Gamma-aminobutyric acid receptor subunit delta (Gabrd) in Mus musculus

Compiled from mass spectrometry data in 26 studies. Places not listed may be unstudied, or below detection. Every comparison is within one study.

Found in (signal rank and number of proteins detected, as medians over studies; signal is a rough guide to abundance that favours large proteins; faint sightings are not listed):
  cerebellum: rank 2100 of 6600 (5 studies, 1900 to 3200)
  thalamus: rank 3100 of 8800 (1 study)
  brain: rank 3800 of 7400 (9 studies, middle half 3200 to 4100)
  cerebral cortex: rank 4000 of 7100 (4 studies, 3600 to 4500)
  hippocampus: rank 4200 of 7300 (3 studies, 4100 to 4800)
  striatum: rank 4400 of 7800 (3 studies, 3900 to 4700)
  prefrontal cortex: rank 4500 of 6400 (1 study)
  kidney: rank 6100 of 11000 (1 study)
  liver: rank 6200 of 11000 (1 study)

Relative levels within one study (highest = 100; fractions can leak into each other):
  cerebellum 100, cerebral cortex 37
  brain 100, kidney 54, liver 53
  cerebellum 100, frontal cortex 35, striatum 32, tectum 22, down to hippocampus 14

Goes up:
  brain of C57BL/6J mice; 4 weeks vs 1 week of age: quantified only in 4 weeks (n=9)

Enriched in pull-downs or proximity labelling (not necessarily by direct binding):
  biotinylated proteins captured from hippocampal CA1 pyramidal neurons of mice; PSD95 intrabody-TurboID vs control TurboID, wild-type mice, 6 months: quantified only in WT 6m PSD95 (n=4)
  immunoprecipitates from mouse hippocampus extract; anti-α1 IP vs anti-Gria2/3 control IP: quantified only in Hc α1 IP (n=4)
  immunoprecipitates from mouse hippocampus extract; anti-α5 IP vs anti-Gria2/3 control IP: quantified only in Hc α5 IP (n=4)
  immunoprecipitates from mouse olfactory bulb extract; anti-α1 IP vs anti-Gria2/3 control IP: 12-fold (n=4)
  immunoprecipitates from mouse olfactory bulb extract; anti-α5 IP vs anti-Gria2/3 control IP: 13-fold (n=4)

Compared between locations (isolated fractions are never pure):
  Mus musculus; cerebellum vs frontal cortex: 2.8-fold higher (n=8)
  Mus musculus; kidney vs brain: 1.9-fold lower (n=2)
  Mus musculus; liver vs brain: 1.9-fold lower (n=2)